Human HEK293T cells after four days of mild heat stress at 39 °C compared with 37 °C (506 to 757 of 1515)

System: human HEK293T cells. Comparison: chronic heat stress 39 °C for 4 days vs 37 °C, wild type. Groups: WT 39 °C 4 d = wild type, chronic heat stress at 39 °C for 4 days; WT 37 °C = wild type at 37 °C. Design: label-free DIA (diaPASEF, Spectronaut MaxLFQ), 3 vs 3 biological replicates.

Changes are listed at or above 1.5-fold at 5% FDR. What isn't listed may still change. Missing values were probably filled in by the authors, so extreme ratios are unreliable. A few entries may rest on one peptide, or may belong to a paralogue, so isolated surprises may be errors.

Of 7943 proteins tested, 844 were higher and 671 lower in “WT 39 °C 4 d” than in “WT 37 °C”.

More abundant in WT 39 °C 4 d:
PRKAR1A [P10644] [2x, 3/3 agree]
ZIC2 [O95409] [2x, 3/3 agree]
FAS [P25445] [2x, 3/3 agree]
JTB [O76095] [2x, 3/3 agree]
CD109 [Q6YHK3] [2x, 3/3 agree]
CA5B [Q9Y2D0] [2x, 3/3 agree]
PDIA4 [P13667] [2x, 3/3 agree]
RIC8B [Q9NVN3] [2x, 3/3 agree]
ALDH4A1 [P30038] [2x, 3/3 agree]
ERMP1 [Q7Z2K6] [2x, 3/3 agree]
CYFIP2 [Q96F07] [2x, 3/3 agree]
VPS13A [Q96RL7] [2x, 3/3 agree]
VMA12 [Q8N511] [2x, 3/3 agree]
LONP2 [Q86WA8] [2x, 3/3 agree]
CPVL [Q9H3G5] [2x, 3/3 agree]
RTN4R [Q9BZR6] [2x, 3/3 agree]
BCOR [Q6W2J9] [2x, 3/3 agree]
CLPB [A0A2R8Y602] [2x, 3/3 agree]
PON2 [A0A0J9YXF2] [2x, 3/3 agree]
DNAJB4 [Q9UDY4] [2x, 3/3 agree]
MAGED2 [Q9UNF1] [2x, 3/3 agree]
SLC25A36 [Q96CQ1] [2x, 3/3 agree]
GALNS [P34059] [2x, 3/3 agree]
AHNAK2 [Q8IVF2] [2x, 3/3 agree]
HSD17B4 [P51659] [2x, 3/3 agree]
ADCY6 [O43306] [2x, 3/3 agree]
SUGP2 [Q8IX01] [2x, 3/3 agree]
PALM3 [A6NDB9] [2x, 3/3 agree]
HLA-B [P01889] [2x, 3/3 agree]
PRR3 [P79522] [2x, 3/3 agree]
CLCC1 [Q96S66] [2x, 3/3 agree]
IL10RB [Q08334] [2x, 3/3 agree]
TMOD1 [P28289] [2x, 3/3 agree]
ARVCF [O00192] [2x, 3/3 agree]
COX15 [Q7KZN9] [2x, 3/3 agree]
TTC17 [Q96AE7] [2x, 3/3 agree]
REEP3 [Q6NUK4] [2x, 3/3 agree]
LSR [Q86X29] [2x, 3/3 agree]
PKNOX1 [P55347] [2x, 3/3 agree]
MLF2 [Q15773] [1.9x, 3/3 agree]
GPC6 [Q9Y625] [1.9x, 3/3 agree]
PTPRJ [Q12913] [1.9x, 3/3 agree]
BCHE [P06276] [1.9x, 3/3 agree]
ACSF2 [Q96CM8] [1.9x, 3/3 agree]
SLC35A4 [L0R6Q1] [1.9x, 3/3 agree]
PARP4 [Q9UKK3] [1.9x, 3/3 agree]
MIB2 [Q96AX9] [1.9x, 3/3 agree]
HLA-C [P10321] [1.9x, 3/3 agree]
CERS4 [Q9HA82] [1.9x, 3/3 agree]
LIPA [P38571] [1.9x, 3/3 agree]
CCHCR1 [Q8TD31] [1.9x, 3/3 agree]
PPM1D [O15297] [1.9x, 3/3 agree]
KLHL22 [Q53GT1] [1.9x, 3/3 agree]
MTFR1L [Q9H019] [1.9x, 3/3 agree]
KPNA5 [O15131] [1.9x, 3/3 agree]
RAB2B [Q8WUD1] [1.9x, 3/3 agree]
HIGD2A [Q9BW72] [1.9x, 3/3 agree]
TRIQK [Q629K1] [1.9x, 3/3 agree]
PLEKHA1 [Q5RGS4] [1.9x, 3/3 agree]
P3H4 [Q92791] [1.9x, 3/3 agree]
CTSD [P07339] [1.9x, 3/3 agree]
APOE [P02649] [1.9x, 3/3 agree]
OPTN [Q96CV9] [1.9x, 3/3 agree]
TSPAN14 [Q8NG11] [1.9x, 3/3 agree]
KIF20A [O95235] [1.9x, 3/3 agree]
DNAJB14 [Q8TBM8] [1.9x, 3/3 agree]
DNAJC16 [Q9Y2G8] [1.9x, 3/3 agree]
PPIC [P45877] [1.9x, 3/3 agree]
MELTF [P08582] [1.9x, 3/3 agree]
CD63 [P08962] [1.9x, 3/3 agree]
YIF1B [Q5BJH7] [1.9x, 3/3 agree]
ENSEMBL:ENSBTAP00000034412 taurus) similar to C4b-binding protein alpha chain [1.9x, 3/3 agree]
TSPAN9 [O75954] [1.9x, 3/3 agree]
HVCN1 [Q96D96] [1.9x, 3/3 agree]
FBH1 [Q8NFZ0] [1.9x, 3/3 agree]
P3H3 [Q8IVL6] [1.9x, 3/3 agree]
SMIM12 [Q96EX1] [1.9x, 3/3 agree]
ACBD5 [B7Z2R7] [1.9x, 3/3 agree]
PNMA1 [Q8ND90] [1.9x, 3/3 agree]
KIF1B [O60333] [1.9x, 3/3 agree]
CAV1 [Q03135] [1.9x, 3/3 agree]
ACTN4 [K7EJH8] [1.9x, 3/3 agree]
FUT11 [Q495W5] [1.9x, 3/3 agree]
FOXP2 [O15409] [1.9x, 3/3 agree]
RRM2B [Q7LG56] [1.9x, 3/3 agree]
SMIM8 [Q96KF7] [1.9x, 3/3 agree]
HMGA2 [P52926] [1.9x, 3/3 agree]
TMEM164 [Q5U3C3] [1.9x, 3/3 agree]
BLTP2 [Q14667] [1.9x, 3/3 agree]
RFLNB [Q8N5W9] [1.9x, 3/3 agree]
C1orf174 [Q8IYL3] [1.9x, 3/3 agree]
ABHD16A [O95870] [1.9x, 3/3 agree]
PGS1 [Q32NB8] [1.9x, 3/3 agree]
SUCO [Q9UBS9] [1.9x, 3/3 agree]
PRR11 [Q96HE9] [1.9x, 3/3 agree]
NR2F2 [P24468] [1.9x, 3/3 agree]
PABIR1 [Q96E09] [1.9x, 3/3 agree]
RAB3D [O95716] [1.9x, 3/3 agree]
ABAT [P80404] [1.9x, 3/3 agree]
NEU1 [Q99519] [1.9x, 3/3 agree]
CCDC127 [Q96BQ5] [1.9x, 3/3 agree]
MDC1 [Q14676] [1.9x, 3/3 agree]
TPST2 [O60704] [1.9x, 3/3 agree]
LRP1 [Q07954] [1.9x, 3/3 agree]
ARG2 [P78540] [1.9x, 3/3 agree]
ATF2 [B8ZZU6] [1.9x, 3/3 agree]
GPX8 [Q8TED1] [1.9x, 3/3 agree]
ANKRD46 [Q86W74] [1.9x, 3/3 agree]
PHC1 [P78364] [1.9x, 3/3 agree]
OS9 [Q13438] [1.9x, 3/3 agree]
SYNJ2BP [P57105] [1.9x, 3/3 agree]
LMNA [P02545] [1.9x, 3/3 agree]
ETNK1 [Q9HBU6] [1.9x, 3/3 agree]
GPC2 [Q8N158] [1.8x, 3/3 agree]
SAP30L [Q9HAJ7] [1.8x, 3/3 agree]
ITGAV [P06756] [1.8x, 3/3 agree]
MLF1 [P58340] [1.8x, 3/3 agree]
KRT8 [P05787] [1.8x, 3/3 agree]
MEA1 [Q16626] [1.8x, 3/3 agree]
TBC1D20 [Q96BZ9] [1.8x, 3/3 agree]
NDUFC1 [O43677] [1.8x, 3/3 agree]
CAT [P04040] [1.8x, 3/3 agree]
ATP6AP2 [O75787] [1.8x, 3/3 agree]
NCOA3 [Q9Y6Q9] [1.8x, 3/3 agree]
SLC17A5 [Q9NRA2] [1.8x, 3/3 agree]
TUSC2 [O75896] [1.8x, 3/3 agree]

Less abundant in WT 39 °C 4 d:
CLN6 [Q9NWW5] [1.8x, 3/3 agree]
TRIM13 [O60858] [1.8x, 3/3 agree]
URM1 [Q9BTM9] [1.8x, 3/3 agree]
ZCCHC4 [Q9H5U6] [1.8x, 3/3 agree]
NMT2 [O60551] [1.8x, 3/3 agree]
NEFM [P07197] [1.8x, 3/3 agree]
EEF2K [O00418] [1.8x, 3/3 agree]
NARS1 [O43776] [1.8x, 3/3 agree]
PAK1IP1 [Q9NWT1] [1.8x, 3/3 agree]
OXNAD1 [Q96HP4] [1.8x, 3/3 agree]
ZPR1 [O75312] [1.8x, 3/3 agree]
TRMT1 [Q9NXH9] [1.8x, 3/3 agree]
PARL [Q9H300] [1.8x, 3/3 agree]
RIOX2 [Q8IUF8] [1.8x, 3/3 agree]
EEF2KMT [Q96G04] [1.8x, 3/3 agree]
ASRGL1 [Q7L266] [1.8x, 3/3 agree]
NOC3L [Q8WTT2] [1.8x, 3/3 agree]
QTRT2 [Q9H974] [1.8x, 3/3 agree]
NSA2 [O95478] [1.8x, 3/3 agree]
MARS2 [Q96GW9] [1.8x, 3/3 agree]
CAMKV [Q8NCB2] [1.8x, 3/3 agree]
BBS2 [Q9BXC9] [1.8x, 3/3 agree]
DUSP12 [Q9UNI6] [1.8x, 3/3 agree]
NFXL1 [Q6ZNB6] [1.8x, 3/3 agree]
NEIL2 [Q969S2] [1.8x, 3/3 agree]
HPF1 [Q9NWY4] [1.8x, 3/3 agree]
DNAJC17 [Q9NVM6] [1.8x, 3/3 agree]
DOHH [Q9BU89] [1.8x, 3/3 agree]
PKMYT1 [Q99640] [1.8x, 3/3 agree]
RNGTT [O60942] [1.8x, 3/3 agree]
ALG14 [Q96F25] [1.8x, 3/3 agree]
GPATCH4 [Q5T3I0] [1.8x, 3/3 agree]
PPM1G [O15355] [1.8x, 3/3 agree]
GNB1L [Q9BYB4] [1.8x, 3/3 agree]
GNPNAT1 [Q96EK6] [1.8x, 3/3 agree]
RAD54L [Q92698] [1.8x, 3/3 agree]
RIPK2 [O43353] [1.8x, 3/3 agree]
DHTKD1 [Q96HY7] [1.8x, 3/3 agree]
ALDH16A1 [Q8IZ83] [1.8x, 3/3 agree]
EIF5A [P63241] [1.8x, 3/3 agree]
MRTO4 [Q9UKD2] [1.8x, 3/3 agree]
GCHFR [P30047] [1.8x, 3/3 agree]
HMGB3 [O15347] [1.8x, 3/3 agree]
UTP25 [Q68CQ4] [1.8x, 3/3 agree]
EOLA1/EOLA2 [Q8TE69] [1.8x, 3/3 agree]
UBAP2 [Q5T6F2] [1.8x, 3/3 agree]
MTMR10 [Q9NXD2] [1.8x, 3/3 agree]
CYREN [Q9BWK5] [1.8x, 3/3 agree]
CHMP2B [Q9UQN3] [1.8x, 3/3 agree]
RPS6KA4 [O75676] [1.8x, 3/3 agree]
ELP1 [O95163] [1.8x, 3/3 agree]
DNAJC2 [Q99543] [1.8x, 3/3 agree]
MVK [Q03426] [1.8x, 3/3 agree]
PFAS [O15067] [1.8x, 3/3 agree]
ZNF195 [O14628] [1.8x, 3/3 agree]
PPP1R2 [P41236] [1.8x, 3/3 agree]
EML3 [Q32P44] [1.8x, 3/3 agree]
DFFB [O76075] [1.8x, 3/3 agree]
SLC25A35 [Q3KQZ1] [1.8x, 3/3 agree]
CMTR1 [Q8N1G2] [1.8x, 3/3 agree]
GTPBP6 [O43824] [1.8x, 3/3 agree]
SYP [P08247] [1.8x, 3/3 agree]
DMAC2 [Q9NW81] [1.8x, 3/3 agree]
EEF1G [P26641] [1.8x, 3/3 agree]
CAPN7 [Q9Y6W3] [1.7x, 3/3 agree]
HK2 [P52789] [1.7x, 3/3 agree]
DPH5 [Q9H2P9] [1.7x, 3/3 agree]
HMBS [P08397] [1.7x, 3/3 agree]
LDHA [P00338] [1.7x, 3/3 agree]
METTL5 [Q9NRN9] [1.7x, 3/3 agree]
SESN2 [P58004] [1.7x, 3/3 agree]
SNCB [Q16143] [1.7x, 3/3 agree]
DHX36 [Q9H2U1] [1.7x, 3/3 agree]
RPUSD2 [Q8IZ73] [1.7x, 3/3 agree]
KATNB1 [Q9BVA0] [1.7x, 3/3 agree]
CRTC3 [Q6UUV7] [1.7x, 3/3 agree]
PDLIM7 [Q9NR12] [1.7x, 3/3 agree]
AMDHD2 [Q9Y303] [1.7x, 3/3 agree]
NOB1 [Q9ULX3] [1.7x, 3/3 agree]
SMC6 [Q96SB8] [1.7x, 3/3 agree]
FBXW9 [Q5XUX1] [1.7x, 3/3 agree]
ABHD14B [Q96IU4] [1.7x, 3/3 agree]
NR2C1 [P13056] [1.7x, 3/3 agree]
DIMT1 [Q9UNQ2] [1.7x, 3/3 agree]
ZCCHC8 [Q6NZY4] [1.7x, 3/3 agree]
TSEN15 [Q8WW01] [1.7x, 3/3 agree]
GMDS [O60547] [1.7x, 3/3 agree]
IFT52 [Q9Y366] [1.7x, 3/3 agree]
USP13 [Q92995] [1.7x, 3/3 agree]
GLB1L2 [Q8IW92] [1.7x, 3/3 agree]
LIAS [O43766] [1.7x, 3/3 agree]
UCHL5 [Q9Y5K5] [1.7x, 3/3 agree]
ASMTL [O95671] [1.7x, 3/3 agree]
MOCS3 [O95396] [1.7x, 3/3 agree]
COPS7A [Q9UBW8] [1.7x, 3/3 agree]
PYCR3 [Q53H96] [1.7x, 3/3 agree]
SZRD1 [Q7Z422] [1.7x, 3/3 agree]
RAPH1 [Q70E73] [1.7x, 3/3 agree]
DUSP9 [Q99956] [1.7x, 3/3 agree]
RBFA [Q8N0V3] [1.7x, 3/3 agree]
GPT2 [Q8TD30] [1.7x, 3/3 agree]
SCRN2 [Q96FV2] [1.7x, 3/3 agree]
COQ3 [Q9NZJ6] [1.7x, 3/3 agree]
FASTKD3 [Q14CZ7] [1.7x, 3/3 agree]
MTO1 [Q9Y2Z2] [1.7x, 3/3 agree]
HMOX1 [P09601] [1.7x, 3/3 agree]
NDST1 [P52848] [1.7x, 3/3 agree]
RPLP1 [P05386] [1.7x, 3/3 agree]
ANP32B [Q92688] [1.7x, 3/3 agree]
QTRT1 [Q9BXR0] [1.7x, 3/3 agree]
ZWILCH [Q9H900] [1.7x, 3/3 agree]
NOC4L [Q9BVI4] [1.7x, 3/3 agree]
UTP20 [O75691] [1.7x, 3/3 agree]
CTPS1 [P17812] [1.7x, 3/3 agree]
IMPDH1 [P20839] [1.7x, 3/3 agree]
CLYBL [Q8N0X4] [1.7x, 3/3 agree]
RWDD4 [Q6NW29] [1.7x, 3/3 agree]
ZNF507 [Q8TCN5] [1.7x, 3/3 agree]
PNKP [Q96T60] [1.7x, 3/3 agree]
ALX4 [Q9H161] [1.7x, 3/3 agree]
URB1 [O60287] [1.7x, 3/3 agree]
CCDC86 [Q9H6F5] [1.7x, 3/3 agree]
MDN1 [Q9NU22] [1.7x, 3/3 agree]
RPL22L1 [Q6P5R6] [1.7x, 3/3 agree]
OGFOD1 [Q8N543] [1.7x, 3/3 agree]
GGACT [Q9BVM4] [1.7x, 3/3 agree]